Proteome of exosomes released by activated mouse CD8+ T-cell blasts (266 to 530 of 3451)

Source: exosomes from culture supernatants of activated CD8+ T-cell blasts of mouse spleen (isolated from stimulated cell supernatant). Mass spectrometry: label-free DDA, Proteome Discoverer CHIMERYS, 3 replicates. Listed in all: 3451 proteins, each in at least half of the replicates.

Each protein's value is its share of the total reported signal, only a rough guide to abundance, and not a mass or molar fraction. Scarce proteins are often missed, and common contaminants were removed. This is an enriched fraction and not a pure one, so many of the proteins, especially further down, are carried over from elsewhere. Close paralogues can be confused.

rank	gene	name	amount (ppm)	known_location
266	Pacsin2	Protein kinase C and casein kinase substrate in neurons protein 2	520	cytoplasm and cytoskeleton
267	Coro1c	Coronin-1C	520	cell membrane and cell projection
268	Npm1	Nucleophosmin	510	nucleus and nucleolus
269	Pgd	6-phosphogluconate dehydrogenase, decarboxylating	510	cytoplasm
270	Myl6	Myosin light polypeptide 6	510	
271	Cotl1	Coactosin-like protein	510	cytoplasm and cytoskeleton
272	Pi4ka	Phosphatidylinositol 4-kinase alpha	510	cytoplasm and cell membrane
273	Rpl9	Large ribosomal subunit protein uL6	510	cytoplasm
274	Lgals1	Galectin-1	500	secreted and extracellular space
275	Tsg101	Tumor susceptibility gene 101 protein	500	cytoplasm and early endosome membrane
276	Rab35	Ras-related protein Rab-35	500	cell membrane and membrane
277	H2-Q7	H-2 class I histocompatibility antigen, Q7 alpha chain	490	membrane
278	Rpl14	Large ribosomal subunit protein eL14	480	cytoplasm
279	Ywhah	14-3-3 protein eta	480	cytoplasm
280	Mdh1	Malate dehydrogenase, cytoplasmic	480	cytoplasm and cytosol
281	Hnrnpa2b1	Heterogeneous nuclear ribonucleoproteins A2/B1	480	nucleus and nucleoplasm
282	Arpc5	Actin-related protein 2/3 complex subunit 5	480	cytoplasm and cytoskeleton
283	Psme1	Proteasome activator complex subunit 1	470	
284	C3	Complement C3	470	secreted and cell surface
285	Igsf8	Immunoglobulin superfamily member 8	470	cell membrane
286	Trpv2	Transient receptor potential cation channel subfamily V member 2	470	cell membrane and cytoplasm
287	Dars1	Aspartate--tRNA ligase, cytoplasmic	460	cytoplasm
288	Clcn3	H(+)/Cl(-) exchange transporter 3	460	cytoplasmic vesicle and secretory vesicle membrane
289	Stk10	Serine/threonine-protein kinase 10	460	cell membrane
290	Ifitm2	Interferon-induced transmembrane protein 2	460	cell membrane and lysosome
291	Psmd2	26S proteasome non-ATPase regulatory subunit 2	460	
292	Rpl12	Large ribosomal subunit protein uL11	460	cytoplasm
293	Itga4	Integrin alpha-4	450	membrane
294	Acly	ATP-citrate synthase	450	cytoplasm and cytosol
295	Dnaja2	DnaJ homolog subfamily A member 2	450	membrane
296	Abcb1b	ATP-dependent translocase ABCB1	450	cell membrane and apical cell membrane
297	P01851	T-cell receptor beta-2 chain C region	450	membrane
298	Akr1b1	Aldo-keto reductase family 1 member B1	450	cytoplasm
299	Cd3g	T-cell surface glycoprotein CD3 gamma chain	450	membrane
300	Ap1b1	AP-1 complex subunit beta-1	450	cytoplasmic vesicle and clathrin-coated vesicle membrane
301	Acss1	Acetyl-coenzyme A synthetase 2-like, mitochondrial	440	mitochondrion
302	Igf2bp3	Insulin-like growth factor 2 mRNA-binding protein 3	440	nucleus and cytoplasm
303	Lgals3	Galectin-3	440	cytoplasm and nucleus
304	Araf	Serine/threonine-protein kinase A-Raf	440	
305	Mvp	Major vault protein	440	cytoplasm and nucleus
306	Ndst1	Bifunctional heparan sulfate N-deacetylase/N-sulfotransferase 1	430	Golgi
307	Sema4a	Semaphorin-4A	430	cell membrane
308	Adgre5	Adhesion G protein-coupled receptor E5	430	cell membrane and secreted
309	Iqgap2	Ras GTPase-activating-like protein IQGAP2	430	
310	Rps6	Small ribosomal subunit protein eS6	430	cytoplasm and nucleus
311	Spcs2	Signal peptidase complex subunit 2	430	endoplasmic reticulum
312	Ehd3	EH domain-containing protein 3	420	recycling endosome membrane and cell membrane
313	Prpf8	Pre-mRNA-processing-splicing factor 8	420	nucleus
314	Ywhag	14-3-3 protein gamma	420	cytoplasm and cytosol
315	Slamf7	SLAM family member 7	410	membrane
316	Rab8b	Ras-related protein Rab-8B	410	cell membrane and cytoplasmic vesicle
317	Tnik	Traf2 and NCK-interacting protein kinase	410	nucleus and cytoplasm
318	Pygl	Glycogen phosphorylase, liver form	410	cytoplasm and cytosol
319	Srgap2	SLIT-ROBO Rho GTPase-activating protein 2	410	cell membrane and cell projection
320	Ipo5	Importin-5	410	cytoplasm and nucleus
321	Etf1	Eukaryotic peptide chain release factor subunit 1	410	cytoplasm
322	Stip1	Stress-induced-phosphoprotein 1	400	cytoplasm and nucleus
323	Tnfrsf18	Tumor necrosis factor receptor superfamily member 18	400	cell membrane and secreted
324	Smyd2	N-lysine methyltransferase SMYD2	400	cytoplasm and cytosol
325	Napa	Alpha-soluble NSF attachment protein	400	cell membrane
326	Fdps	Farnesyl pyrophosphate synthase	400	cytoplasm
327	Cad	Multifunctional protein CAD	400	cytoplasm and nucleus
328	Impdh2	Inosine-5'-monophosphate dehydrogenase 2	400	cytoplasm and nucleus
329	Rpl11	Large ribosomal subunit protein uL5	400	nucleus and nucleolus
330	Slc25a5	ADP/ATP translocase 2	390	mitochondrion and membrane
331	Rpl10a	Large ribosomal subunit protein uL1	390	cytoplasm
332	Txn	Thioredoxin	390	nucleus and cytoplasm
333	Ms4a6b	Membrane-spanning 4-domains subfamily A member 6B	390	membrane
334	Cox5b	Cytochrome c oxidase subunit 5B, mitochondrial	390	mitochondrion
335	Efr3a	Protein EFR3 homolog A	390	cell membrane and cytoplasm
336	Tpp2	Tripeptidyl-peptidase 2	390	cytoplasm and nucleus
337	Pa2g4	Proliferation-associated protein 2G4	380	cytoplasm and nucleus
338	Hras	GTPase HRas	380	cell membrane and Golgi
339	Sptbn1	Spectrin beta chain, non-erythrocytic 1	380	cytoplasm and cytoskeleton
340	Icos	Inducible T-cell costimulator	380	cell membrane
341	Calm2	Calmodulin-2	380	cytoplasm and cytoskeleton
342	Calr	Calreticulin	380	endoplasmic reticulum and cytoplasm
343	Nod1	Nucleotide-binding oligomerization domain-containing protein 1	380	cell membrane and apical cell membrane
344	Psmd3	26S proteasome non-ATPase regulatory subunit 3	380	
345	Slc6a6	Sodium- and chloride-dependent taurine transporter	380	cell membrane
346	Nt5e	5'-nucleotidase	380	cell membrane
347	Slc39a8	Metal cation symporter ZIP8	380	cell membrane and apical cell membrane
348	Ly6c2	Lymphocyte antigen 6C2	380	cell membrane
349	Ddx5	Probable ATP-dependent RNA helicase DDX5	370	nucleus and nucleolus
350	Srm	Spermidine synthase	370	
351	Canx	Calnexin	370	endoplasmic reticulum and mitochondrion
352	Dnaja1	DnaJ homolog subfamily A member 1	370	membrane and cytoplasm
353	Nptn	Neuroplastin	370	cell membrane and postsynaptic density
354	Rap1a	Ras-related protein Rap-1A	370	cell membrane and cell junction
355	Pfkp	ATP-dependent 6-phosphofructokinase, platelet type	370	cytoplasm
356	Nup153	Nuclear pore complex protein Nup153	370	nucleus and nuclear pore complex
357	Pcna	Proliferating cell nuclear antigen	370	nucleus
358	Sptan1	Spectrin alpha chain, non-erythrocytic 1	370	cytoplasm and cytoskeleton
359	Rps23	Small ribosomal subunit protein uS12	370	cytoplasm and cytosol
360	Rasal3	RAS protein activator like-3	360	cytoplasm and cell cortex
361	Eif2s3x	Eukaryotic translation initiation factor 2 subunit 3, X-linked	360	cytoplasm and cytosol
362	Gart	Trifunctional purine biosynthetic protein adenosine-3	360	
363	Stxbp2	Syntaxin-binding protein 2	360	
364	Rab1a	Ras-related protein Rab-1A	360	Golgi and endoplasmic reticulum
365	Pdcd6	Programmed cell death protein 6	360	endoplasmic reticulum and cytoplasmic vesicle
366	Xpo1	Exportin-1	360	cytoplasm and nucleus
367	Mfge8	Lactadherin	360	membrane and secreted
368	Ruvbl2	RuvB-like 2	360	nucleus and nucleoplasm
369	Slc2a3	Solute carrier family 2, facilitated glucose transporter member 3	360	cell membrane and perikaryon
370	Tmc6	Transmembrane channel-like protein 6	360	endoplasmic reticulum
371	Cep170	Centrosomal protein of 170 kDa	350	cytoplasm and cytoskeleton
372	Rpl17	Large ribosomal subunit protein uL22	350	cytoplasm
373	Rps5	Small ribosomal subunit protein uS7	350	cytoplasm and nucleus
374	Rhof	Rho-related GTP-binding protein RhoF	350	cell membrane and cytoplasm
375	Ddx3x	ATP-dependent RNA helicase DDX3X	350	cell membrane and nucleus
376	Ywhaq	14-3-3 protein theta	350	cytoplasm
377	Cpsf2	Cleavage and polyadenylation specificity factor subunit 2	350	nucleus
378	Eif3c	Eukaryotic translation initiation factor 3 subunit C	350	cytoplasm
379	Jaml	Junctional adhesion molecule-like	350	cell membrane and cell junction
380	Cldnd1	Claudin domain-containing protein 1	350	cell junction and tight junction
381	Tnfrsf9	Tumor necrosis factor receptor superfamily member 9	350	cell membrane
382	Notch1	Neurogenic locus notch homolog protein 1	350	cell membrane and late endosome membrane
383	Gbf1	Golgi-specific brefeldin A-resistance guanine nucleotide exchange factor 1	350	Golgi and endoplasmic reticulum
384	Itga6	Integrin alpha-6	340	cell membrane
385	Psmd1	26S proteasome non-ATPase regulatory subunit 1	340	
386	Pdxk	Pyridoxal kinase	340	cytoplasm and cytosol
387	Snrnp200	U5 small nuclear ribonucleoprotein 200 kDa helicase	340	nucleus
388	Dock2	Dedicator of cytokinesis protein 2	340	endomembrane system and cytoplasm
389	Iars1	Isoleucine--tRNA ligase, cytoplasmic	340	cytoplasm and cytosol
390	Eif3l	Eukaryotic translation initiation factor 3 subunit L	340	cytoplasm
391	Eprs1	Bifunctional glutamate/proline--tRNA ligase	340	cytoplasm and cytosol
392	Psmd11	26S proteasome non-ATPase regulatory subunit 11	340	
393	Pum3	Pumilio homolog 3	340	nucleus and nucleolus
394	Asap2	Arf-GAP with SH3 domain, ANK repeat and PH domain-containing protein 2	330	cytoplasm and Golgi
395	Usp24	Ubiquitin carboxyl-terminal hydrolase 24	330	
396	Ube2n	Ubiquitin-conjugating enzyme E2 N	330	nucleus and cytoplasm
397	Stxbp3	Syntaxin-binding protein 3	330	cytoplasm and cytosol
398	Gars1	Glycine--tRNA ligase	330	cytoplasm and mitochondrion
399	Rpl21	Large ribosomal subunit protein eL21	330	cytoplasm and cytosol
400	Plec	Plectin	330	cytoplasm and cytoskeleton
401	Nat10	RNA cytidine acetyltransferase	330	nucleus and nucleolus
402	Twf2	Twinfilin-2	330	cytoplasm and cytoskeleton
403	Psmd6	26S proteasome non-ATPase regulatory subunit 6	330	
404	Mcm3	DNA replication licensing factor MCM3	320	nucleus and chromosome
405	Ywhab	14-3-3 protein beta/alpha	320	cytoplasm and melanosome
406	Myo1c	Unconventional myosin-Ic	320	cytoplasm and nucleus
407	Gmds	GDP-mannose 4,6 dehydratase	320	
408	Ifng	Interferon gamma	320	secreted
409	Eef1d	Elongation factor 1-delta	320	nucleus
410	Psma1	Proteasome subunit alpha type-1	320	cytoplasm and nucleus
411	Rps26	Small ribosomal subunit protein eS26	320	cytoplasm and cytosol
412	Sri	Sorcin	320	cytoplasm and sarcoplasmic reticulum membrane
413	Mdh2	Malate dehydrogenase, mitochondrial	320	mitochondrion
414	Ddx21	Nucleolar RNA helicase 2	320	nucleus and nucleolus
415	Prep	Prolyl endopeptidase	320	cytoplasm
416	Ltap1	Protein C1orf43 homolog	320	membrane and Golgi
417	M6pr	Cation-dependent mannose-6-phosphate receptor	320	lysosome
418	Ube2v1	Ubiquitin-conjugating enzyme E2 variant 1	310	nucleus
419	Rps24	Small ribosomal subunit protein eS24	310	cytoplasm and nucleus
420	Cd37	Leukocyte antigen CD37	310	cell membrane
421	Dync1h1	Cytoplasmic dynein 1 heavy chain 1	310	cytoplasm and cytoskeleton
422	Flot1	Flotillin-1	310	cell membrane and endosome
423	Actbl2	Beta-actin-like protein 2	310	cytoplasm and cytoskeleton
424	Prmt1	Protein arginine N-methyltransferase 1	310	nucleus and nucleoplasm
425	Csnk2a1	Casein kinase II subunit alpha	310	nucleus
426	St13	Hsc70-interacting protein	310	cytoplasm
427	Paics	Bifunctional phosphoribosylaminoimidazole carboxylase/phosphoribosylaminoimidazole succinocarboxamide synthetase	300	
428	Rpl27a	Large ribosomal subunit protein uL15	300	cytoplasm
429	Psma6	Proteasome subunit alpha type-6	300	cytoplasm and nucleus
430	Psma7	Proteasome subunit alpha type-7	300	cytoplasm and nucleus
431	Eif3b	Eukaryotic translation initiation factor 3 subunit B	300	cytoplasm and stress granule
432	Gusb	Beta-glucuronidase	300	lysosome and endoplasmic reticulum
433	Atp11c	Phospholipid-transporting ATPase 11C	290	cell membrane and endoplasmic reticulum
434	Cdc40	Pre-mRNA-processing factor 17	290	nucleus
435	Igf2r	Cation-independent mannose-6-phosphate receptor	290	Golgi and endosome membrane
436	Adss2	Adenylosuccinate synthetase isozyme 2	290	cytoplasm and mitochondrion
437	Rpl24	Large ribosomal subunit protein eL24	290	cytoplasm
438	Lta4h	Leukotriene A-4 hydrolase	290	cytoplasm
439	Eif2s1	Eukaryotic translation initiation factor 2 subunit 1	290	cytoplasm and stress granule
440	Kif14	Kinesin-like protein KIF14	290	nucleus and cytoplasm
441	Park7	Parkinson disease protein 7 homolog	290	cell membrane and cytoplasm
442	Sars1	Serine--tRNA ligase, cytoplasmic	290	cytoplasm and nucleus
443	Ablim1	Actin-binding LIM protein 1	290	cytoplasm and cytoskeleton
444	Rps20	Small ribosomal subunit protein uS10	290	cytoplasm
445	Gimap4	GTPase IMAP family member 4	290	cytoplasm and cytosol
446	Psma3	Proteasome subunit alpha type-3	290	cytoplasm and nucleus
447	Psmc3	26S proteasome regulatory subunit 6A	290	cytoplasm and nucleus
448	Got1	Aspartate aminotransferase, cytoplasmic	290	cytoplasm
449	Septin7	Septin-7	290	cytoplasm and chromosome
450	Cd3d	T-cell surface glycoprotein CD3 delta chain	290	membrane
451	Tnfrsf8	Tumor necrosis factor receptor superfamily member 8	280	cell membrane
452	Rps14	Small ribosomal subunit protein uS11	280	cytoplasm and nucleus
453	Hic2	Hypermethylated in cancer 2 protein	280	nucleus
454	Ptbp1	Polypyrimidine tract-binding protein 1	280	nucleus
455	Tuba4a	Tubulin alpha-4A chain	280	cytoplasm and cytoskeleton
456	Copa	Coatomer subunit alpha	280	cytoplasm and Golgi
457	Septin9	Septin-9	280	cytoplasm and cytoskeleton
458	Prf1	Perforin-1	280	cytolytic granule and secreted
459	Ap2a1	AP-2 complex subunit alpha-1	280	cell membrane and membrane
460	Rala	Ras-related protein Ral-A	280	cell membrane and cleavage furrow
461	Tk1	Thymidine kinase, cytosolic	280	cytoplasm
462	Cib1	Calcium and integrin-binding protein 1	280	membrane and cell membrane
463	Copb2	Coatomer subunit beta'	280	cytoplasm and cytosol
464	Gsn	Gelsolin	270	cytoplasm and cytoskeleton
465	Gcn1	Stalled ribosome sensor GCN1	270	cytoplasm
466	Rpl26	Large ribosomal subunit protein uL24	270	cytoplasm
467	Pstpip1	Proline-serine-threonine phosphatase-interacting protein 1	270	cytoplasm and perinuclear region
468	Gltp	Glycolipid transfer protein	270	cytoplasm
469	Q8C708	Transmembrane protein C16orf54 homolog	270	membrane
470	Rps19	Small ribosomal subunit protein eS19	270	cytoplasm and nucleus
471	Gm12250	Interferon-gamma-inducible GTPase 10	270	membrane and cytoplasmic vesicle membrane
472	Rpn1	Dolichyl-diphosphooligosaccharide--protein glycosyltransferase subunit 1	270	endoplasmic reticulum
473	Hmgcs1	Hydroxymethylglutaryl-CoA synthase, cytoplasmic	270	cytoplasm
474	Cnnm2	Metal transporter CNNM2	270	cell membrane
475	Vdac1	Non-selective voltage-gated ion channel VDAC1	270	mitochondrion and cell membrane
476	Abcc1	Multidrug resistance-associated protein 1	270	cell membrane and basolateral cell membrane
477	Mthfd1	C-1-tetrahydrofolate synthase, cytoplasmic	270	cytoplasm
478	Arhgef1	Rho guanine nucleotide exchange factor 1	270	cytoplasm and membrane
479	Ruvbl1	RuvB-like 1	260	nucleus and nucleoplasm
480	Vps37b	Vacuolar protein sorting-associated protein 37B	260	late endosome membrane
481	Asns	Asparagine synthetase [glutamine-hydrolyzing]	260	
482	Pcbp2	Poly(rC)-binding protein 2	260	nucleus and cytoplasm
483	Tars1	Threonine--tRNA ligase 1, cytoplasmic	260	cytoplasm
484	Ppa1	Inorganic pyrophosphatase	260	cytoplasm
485	Supt16h	FACT complex subunit SPT16	260	nucleus and chromosome
486	Rps17	Small ribosomal subunit protein eS17	260	cytoplasm and nucleus
487	Rars1	Arginine--tRNA ligase, cytoplasmic	260	cytoplasm and cytosol
488	Abi1	Abl interactor 1	260	cytoplasm and nucleus
489	Srsf7	Serine/arginine-rich splicing factor 7	260	nucleus and cytoplasm
490	Plscr3	Phospholipid scramblase 3	260	mitochondrion and nucleus
491	Fkbp4	Peptidyl-prolyl cis-trans isomerase FKBP4	260	cytoplasm and cytosol
492	Dnm2	Dynamin-2	250	cytoplasm and cytoskeleton
493	Flot2	Flotillin-2	250	cell membrane and membrane
494	Srsf1	Serine/arginine-rich splicing factor 1	250	cytoplasm and nucleus
495	Sema4d	Semaphorin-4D	250	cell membrane
496	Eftud2	116 kDa U5 small nuclear ribonucleoprotein component	250	nucleus
497	Top2b	DNA topoisomerase 2-beta	250	nucleus and nucleolus
498	Rttn	Rotatin	250	cytoplasm and cytoskeleton
499	Diaph1	Protein diaphanous homolog 1	250	cell membrane and cell projection
500	Satb1	DNA-binding protein SATB1	250	nucleus and pml body
501	Fbl	rRNA 2'-O-methyltransferase fibrillarin	250	nucleus and nucleolus
502	Plcl2	Inactive phospholipase C-like protein 2	250	cytoplasm
503	Rpl23a	Large ribosomal subunit protein uL23	240	cytoplasm and nucleus
504	Pdcd10	Programmed cell death protein 10	240	cytoplasm and Golgi
505	Lars1	Leucine--tRNA ligase, cytoplasmic	240	cytoplasm
506	Sf1	Splicing factor 1	240	nucleus
507	Vps4b	Vacuolar protein sorting-associated protein 4B	240	late endosome membrane
508	Trac	T-cell receptor alpha chain constant	240	cell membrane
509	Tnfaip3	Tumor necrosis factor alpha-induced protein 3	240	cytoplasm and nucleus
510	Rpl36	Large ribosomal subunit protein eL36	240	cytoplasm and cytosol
511	Cep55	Centrosomal protein of 55 kDa	240	cytoplasm and cytoskeleton
512	Cd226	CD226 antigen	240	cell membrane
513	Vapb	Vesicle-associated membrane protein-associated protein B	240	endoplasmic reticulum
514	Iigp1	Interferon-inducible GTPase 1	240	cytoplasm and nucleus
515	Atp2b4	Plasma membrane calcium-transporting ATPase 4	240	membrane and cell projection
516	Top2a	DNA topoisomerase 2-alpha	230	cytoplasm and nucleus
517	Hars1	Histidine--tRNA ligase, cytoplasmic	230	cytoplasm
518	Glg1	Golgi apparatus protein 1	230	cell membrane and Golgi
519	Dhx9	ATP-dependent RNA helicase A	230	nucleus and nucleoplasm
520	Hnrnpk	Heterogeneous nuclear ribonucleoprotein K	230	cytoplasm and nucleus
521	Dhx30	ATP-dependent RNA helicase DHX30	230	cytoplasm and mitochondrion
522	Cul1	Cullin-1	230	
523	Entpd1	Ectonucleoside triphosphate diphosphohydrolase 1	230	membrane and caveola
524	P4hb	Protein disulfide-isomerase	220	endoplasmic reticulum and melanosome
525	Cblb	E3 ubiquitin-protein ligase CBL-B	220	cytoplasm
526	Psmd13	26S proteasome non-ATPase regulatory subunit 13	220	
527	Grb2	Growth factor receptor-bound protein 2	220	nucleus and cytoplasm
528	Rps15a	Small ribosomal subunit protein uS8	220	cytoplasm and nucleus
529	Gatad2b	Transcriptional repressor p66-beta	220	nucleus and chromosome
530	Ass1	Argininosuccinate synthase	220	cytoplasm and cytosol